**ST7 – Suppressor of tumorigenicity 7 protein in Homo sapiens**

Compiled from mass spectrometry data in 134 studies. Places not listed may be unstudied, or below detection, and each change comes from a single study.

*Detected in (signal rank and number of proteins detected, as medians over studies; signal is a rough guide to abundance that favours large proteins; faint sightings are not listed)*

fibroblasts (Homo sapiens with Human betaherpesvirus 5) — no. 1500 of 6900 (1 study)
lymphoma cell lines — no. 1900 of 9100 (1 study)
MKN45 cells — no. 1400 of 2400 (1 study)
OV231 cells — no. 2600 of 7200 (1 study)
PEO1 cells — no. 2600 of 6300 (1 study)
PANC-1 cells — no. 3200 of 8600 (1 study)
MEL202 R625G-DEG cells — no. 3300 of 7900 (1 study)
OVCAR-3 cells — no. 3300 of 7300 (1 study)
K029A cells — no. 3200 of 6600 (1 study)
KM12 cells — no. 3300 of 6700 (1 study)
GAMG cells — no. 3400 of 7000 (2 studies, 2000 to 4700)
Hs 578T cells — no. 3100 of 5800 (1 study)
induced neurons — no. 3700 of 7600 (3 studies, 3100 to 5300)
exocrine pancreas — no. 3600 of 6700 (1 study)
OE33 cells — no. 3300 of 5500 (1 study)
bone marrow mesenchymal stem cells — no. 3700 of 7100 (1 study)
LNCaP cells — no. 3900 of 7600 (2 studies, 2200 to 5500)
RKO cells — no. 3600 of 6500 (4 studies, 3200 to 5100)
VCaP cells — no. 3800 of 7100 (1 study)
mesenchymal stem cells — no. 3800 of 6800 (1 study)
SW1990 cells — no. 3800 of 7000 (1 study)
SH-SY5Y cells — no. 4500 of 9000 (4 studies, 3300 to 5700)
cervical squamous cell carcinoma cells — no. 3800 of 6300 (1 study)
iPSC-derived neuronal cells — no. 4200 of 7600 (1 study)
glioma stem cells — no. 4000 of 7000 (1 study)
fibroblasts — no. 4100 of 7300 (3 studies, 2700 to 5100)
A673 cells — no. 3800 of 6300 (1 study)
UM-UC-3 cells — no. 3500 of 5200 (1 study)
Merkel cell carcinoma xenograft tumor (Homo sapiens with Mus musculus) — no. 5000 of 11000 (1 study)
K562 cells — no. 4200 of 7500 (7 studies, 1800 to 4300)
iPSC-derived neurons — no. 4200 of 7500 (4 studies, 3000 to 4500)
AML cells — no. 3700 of 5700 (1 study)
HepG2 cells — no. 4200 of 7200 (2 studies, 3300 to 5100)
A549 cells — no. 4200 of 7100 (2 studies, 3300 to 5100)
OV81.2 cells — no. 4200 of 7200 (1 study)
osteoblasts — no. 4200 of 7100 (1 study)
U2OS cells — no. 4400 of 7600 (2 studies, 3000 to 5700)
pancreatic islets — no. 3800 of 5800 (2 studies, 3200 to 4500)
osteosarcoma cells — no. 4300 of 7100 (1 study)
mesangial cells — no. 4200 of 6800 (1 study)
iPSC-derived neural cells — no. 4600 of 8300 (1 study)
articular chondrocytes — no. 4400 of 7200 (1 study)
U-87 MG cells — no. 4600 of 7900 (2 studies, 4200 to 5000)
giant cell tumor of bone cells — no. 4400 of 7000 (1 study)
adrenal gland — no. 4200 of 6300 (1 study)
LS180 cells — no. 5500 of 11000 (1 study)
pancreatic cancer cells — no. 4200 of 6300 (1 study)
gastric cancer cell lines — no. 4600 of 7500 (1 study)
HEK293 cells — no. 4600 of 7700 (5 studies, 3300 to 5600)
medulloblastoma — no. 4800 of 8200 (1 study)
HaCaT cells (Homo sapiens with Human alphaherpesvirus 1) — no. 4300 of 6600 (1 study)
N/TERT-1 keratinocytes — no. 4400 of 6900 (1 study)
ARPE-19 cells — no. 4800 of 8300 (1 study)
HFFF2 cells (Homo sapiens with Human betaherpesvirus 5) — no. 4400 of 6800 (1 study)
SK-MEL-28 cells — no. 5500 of 11000 (1 study)
medulloblastoma tumor — no. 4900 of 8300 (1 study)
prefrontal cortex — no. 5000 of 8500 (1 study)
A549 cells (Homo sapiens with Influenza A virus) — no. 5000 of 8600 (1 study)
HFFF-TERT fibroblasts (Homo sapiens with human cytomegalovirus) — no. 4600 of 7300 (1 study)
MDA-MB-468 cells — no. 5600 of 11000 (1 study)
SW620 cells — no. 4500 of 6800 (3 studies, 2700 to 4700)
IMR-90 cells — no. 5100 of 8500 (1 study)
iPSC-derived astrocytes (Homo sapiens with JC polyomavirus) — no. 4800 of 7600 (1 study)
embryonic stem cells — no. 5400 of 9300 (2 studies, 5200 to 5600)
SaOS-2 cells — no. 4700 of 7000 (1 study)
HEK293T cells — no. 4900 of 7800 (3 studies, 4400 to 5400)
MCF7 cells — no. 4900 of 7500 (2 studies, 4300 to 5400)
hTERT RPE-1 cells — no. 4800 of 7100 (1 study)
kidney tubular epithelial cells — no. 5400 of 9200 (1 study)
BLM cells — no. 5000 of 7700 (1 study)
Huh7 cells — no. 5400 of 9100 (2 studies, 4800 to 6100)
SK-N-BE(2) cells — no. 5000 of 7600 (1 study)
SNU-C5 cells (Homo sapiens with Escherichia coli) — no. 5500 of 9100 (1 study)
KCNR cells — no. 5400 of 8700 (1 study)
HaCaT cells — no. 5000 of 7500 (2 studies, 4400 to 5500)
LM2 cells — no. 5000 of 7400 (1 study)
SK-MEL-2 cells — no. 5200 of 8000 (1 study)
SNU-C5 cells — no. 5200 of 8000 (1 study)
blood outgrowth endothelial cells — no. 5300 of 8300 (1 study)
EBC-1 cells — no. 4900 of 7100 (1 study)
foreskin fibroblasts — no. 5500 of 9000 (1 study)
synovial membrane — no. 4900 of 7000 (1 study)
NCI-H1975 cells — no. 5200 of 7900 (1 study)
fibroblasts (Homo sapiens with Murine respirovirus) — no. 5000 of 7300 (1 study)
SW480 cells — no. 5500 of 8500 (2 studies, 4700 to 6300)
TT cells — no. 5400 of 8100 (1 study)
MEG-01 cells — no. 5100 of 7400 (1 study)
HT-1080 cells — no. 5500 of 8500 (2 studies, 5300 to 5800)
SU.86.86 cells — no. 5300 of 7900 (1 study)
MDA-MB-231 cells — no. 5800 of 9400 (3 studies, 5400 to 6200)
induced pluripotent stem cells — no. 5400 of 8000 (3 studies, 5300 to 6500)
RC-K8 cells — no. 5400 of 7800 (1 study)
SK-MEL-147 cells — no. 5500 of 8000 (1 study)
KYSE-270 cells — no. 5600 of 8300 (1 study)
MAST109 cells — no. 5800 of 8700 (1 study)
head and neck squamous cell carcinoma tumor — no. 6000 of 9200 (1 study)
SW1463 cells — no. 5900 of 8600 (1 study)
iPSC-derived cardiomyocytes — no. 6700 of 11000 (1 study)
Mast97 cells — no. 6000 of 8700 (1 study)
embryoid bodies — no. 6300 of 9500 (1 study)
HCT116 cells — no. 6600 of 9700 (2 studies, 6000 to 7200)
1321N1 cells — no. 7000 of 11000 (1 study)

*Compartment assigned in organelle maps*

endoplasmic reticulum — HEK293 cells, SGBS adipocytes, U2OS cells
nuclear outer membrane-endoplasmic reticulum membrane network — HEK293 cells

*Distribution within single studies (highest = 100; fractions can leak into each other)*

central nervous system cancer cell lines 100, upper aerodigestive tract cancer cell lines 76, prostate cancer cell lines 73, skin cancer cell lines 67, down to autonomic ganglia cancer cell lines 31
CAL-33 cells 100, SK-N-AS cells 55, HEK293T cells 38, Jurkat cells 31
MOLM-16 cells 100, K562 cells 91, NOMO-1 cells 16
fractions of HEK293T cells: REEP5-positive ER membrane vesicles 100, microsomes 14, whole 8
fractions of MDA-MB-231 cells: motile vesicles 100, blebbisomes 58, large extracellular vesicles 50, small extracellular vesicles 33

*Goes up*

human A375 melanoma cells; CR-1-31-B (10 nM, 36 h) vs DMSO: 1.5× (n=4)
10-week cortical organoids differentiated from human induced pluripotent stem cells vs human induced pluripotent stem cells (UCLiOO017-A-1 line); cortical organoids (IDMA medium) vs undifferentiated iPSCs: 4.2× (n=3)
10-week cortical organoids differentiated from human induced pluripotent stem cells vs human induced pluripotent stem cells (UCLiOO017-A-1 line); cortical organoids (BrainPhys medium) vs undifferentiated iPSCs: 7.8× (n=3)
cultured human cells; covalent PIN1 inhibitor CL41 vs DMSO: 1.6× (n=2)
cultured human cells; covalent PIN1 inhibitor CL71 vs DMSO: 1.3× (n=2)
FACS-sorted erythroid cells from in vitro differentiation of human CD34+ hematopoietic stem and progenitor cells; polychromatophilic stage vs late basophilic stage: 3.3× (n=4)
human HFF-1 foreskin fibroblasts; HCMV infection (72 h) vs mock, in wild-type cells: 2× (n=4)
human HFF-1 foreskin fibroblasts; HCMV infection (72 h) vs mock, in ZAP knockout cells: 1.8× (n=4)
human hiPSC-derived Ngn2-induced neurons vs human hiPSCs; Ngn2-induced neurons (18 days) vs hiPSCs: 2.7× (n=2)
H9 human embryonic stem cells differentiating into induced neurons by NGN2 induction; day 2 vs day 0 of neuronal differentiation: 1.4× (n=2)
H9 human embryonic stem cells differentiating into induced neurons by NGN2 induction; day 4 vs day 0 of neuronal differentiation: 1.3× (n=2)
H9 human embryonic stem cells differentiating into induced neurons by NGN2 induction; day 6 vs day 0 of neuronal differentiation: 1.9× (n=2)
H9 human embryonic stem cells differentiating into induced neurons by NGN2 induction; day 8 vs day 0 of neuronal differentiation: 2.4× (n=2); this study has 2 more such comparisons
human iPSC-derived cells carrying doxycycline-inducible NGN2, cultured feeder-free; day 7 of neuronal induction vs undifferentiated iPSCs: 2.7× (n=3)
human iPSC-derived cells carrying doxycycline-inducible NGN2, cultured feeder-free; day 14 of neuronal induction vs undifferentiated iPSCs: 2.6× (n=3)
human iPSC-derived endothelial cells vs human induced pluripotent stem cells; iPSC-derived endothelial cells (day 21) vs undifferentiated iPSCs: 4.3× (n=3)
human induced pluripotent stem cells differentiated into keratinocytes in culture; day 17 of differentiation vs day 0: 2.1× (n=5)
human KOLF2.1J iPSCs differentiated into neurons in culture; day 3 of neuronal differentiation vs undifferentiated iPSCs: 2.6× (n=5)
human KOLF2.1J iPSCs differentiated into neurons in culture; day 7 of neuronal differentiation vs undifferentiated iPSCs: 5.1× (n=5)
human KOLF2.1J iPSCs differentiated into neurons in culture; day 10 of neuronal differentiation vs undifferentiated iPSCs: 4.8× (n=5)
human KOLF2.1J iPSCs differentiated into neurons in culture; day 14 of neuronal differentiation vs undifferentiated iPSCs: 4.3× (n=5); this study has 2 more such comparisons
human Ff-I01 iPSCs differentiated into hepatocyte-like cells in 2D culture; day 11 of differentiation vs day 0 iPSCs: 2.3× (n=3)
human Ff-I01 iPSCs differentiated into hepatocyte-like cells in 2D culture; day 13 of differentiation vs day 0 iPSCs: 3.7× (n=3)
human Ff-I01 iPSCs differentiated into hepatocyte-like cells in 2D culture; day 17 of differentiation vs day 0 iPSCs: 6.9× (n=2)
human Ff-I01 iPSCs differentiated into hepatocyte-like cells in 2D culture; day 21 of differentiation vs day 0 iPSCs: 4.4× (n=3)
human JMSU1 bladder cancer cells; erdafitinib-resistant vs parental: 6.4× (n=3)
IL-2 expanded human MAIT cells isolated from blood and cultured; stimulation (anti-CD3/CD28, IL-12, IL-18, 18 h) vs IL-2 only: 1.8× (n=4)
human RD-ES Ewing sarcoma cells with doxycycline-inducible EWSR1-FLI1 shRNA; doxycycline-induced EWSR1-FLI1 knockdown vs untreated: 2× (n=3)
human SK-N-BE2 neuroblastoma cells; VZV infection (22 h) vs uninfected: 1.5× (n=4)
tissue-engineered human veins; reconditioning with whole blood vs decellularized: 1.3× (n=15)

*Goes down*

BRAF-inhibitor-resistant human A375R melanoma cells selected with PLX4032 vs human A375 melanoma cells; BRAF-inhibitor-resistant A375R vs parental A375, both DMSO-treated: quantified only in A375 DMSO (n=4)
cultured human cells (FamC set); Torin vs DMSO: 1.4× (n=4)
induced hepatocytes differentiated from human iPSCs in culture vs human induced pluripotent stem cells; induced hepatocytes vs iPSCs, both control: 2.4× (n=5)
human induced pluripotent stem cells 201B7 vs human dermal fibroblasts HDF1388 in culture; iPSC 201B7 vs parental dermal fibroblasts: 1.7× (n=3)
human K029A melanoma cells; chronic BRAF-inhibitor resistant vs parental, both DMSO-treated: 2.4× (n=3)
human LNCaP prostate cancer cells vs human RWPE-1 benign prostate epithelial cells; LNCaP prostate cancer cells vs benign RWPE-1 cells, both in MEM: 2× (n=3)
human MCF7 breast cancer cells; tamoxifen-resistant (TAMR) vs parental, both serum-starved and unstimulated: 1.7× (n=3)
human MCF7 breast cancer cells; long-term estrogen-deprived (LTED) cells in their own estrogen-free medium vs parental cells in normal medium: 6.5× (n=3)
human MCF7 breast cancer cells; tamoxifen-resistant (TAMR) cells with 4-hydroxytamoxifen vs parental cells in normal medium: 1.8× (n=3)
human MCF7 breast cancer cells; long-term estrogen deprivation vs parental regular medium: 2.3× (n=3)
human MM.1S multiple myeloma cells; palbociclib (24 h) vs DMSO: 1.4× (n=2)
human OE33 oesophageal adenocarcinoma cells; radioresistant OE33R vs parental radiosensitive OE33P: 2.6× (n=4)

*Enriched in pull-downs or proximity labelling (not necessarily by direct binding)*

anti-HA pull-downs from human glioblastoma cells; CD47 pull-down vs control vector: quantified only in CD47 full length (n=3)
BirA*-FLAG bait BioID streptavidin pull-downs from human Flp-In T-REx 293 cells; Kir2.1 Δ314-315 mutant BioID vs transmembrane control BioID: quantified only in Kir2.1 mutant (n=3)
anti-GFP BiCAP pull-downs from human HEK293T cells co-expressing V1 and V2 constructs; FAM134B BiCAP pull-down vs control vector pull-down: quantified only in FAM134B (n=3)
anti-GFP BiCAP pull-downs from human HEK293T cells co-expressing V1 and V2 constructs; FAM134B BiCAP pull-down vs control vector pull-down, both with Torin 1: quantified only in FAM134B Torin (n=3)
anti-GFP pull-downs from human MDA-MB-231 breast cancer cells stably expressing GFP or GFP-PRICKLE1; GFP-PRICKLE1 pull-down vs GFP alone: quantified only in GFP-PRICKLE1 (n=2)
BioID proximity-labelled proteins from human T-REx HEK293 cells; NS4A BioID vs negative control: 15× (n=4)

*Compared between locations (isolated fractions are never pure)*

Homo sapiens CD4+ T cells; nucleus vs cytosol, resting cells: 3.1× higher (n=3)
Homo sapiens CD4+ T cells; membrane/organelle fraction vs cytosol, resting cells: 3.6× higher (n=3)
extracellular vesicles from human MDA-MB-231 breast cancer cells; MoVes vs small EVs: 3.2× higher (n=3)

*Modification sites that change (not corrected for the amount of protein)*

S386 phosphorylation (Q9NRC1): human pancreatic ductal adenocarcinoma cells; copanlisib plus subasumstat (24 h) vs vehicle control (24 h): 2.4× higher (n=3)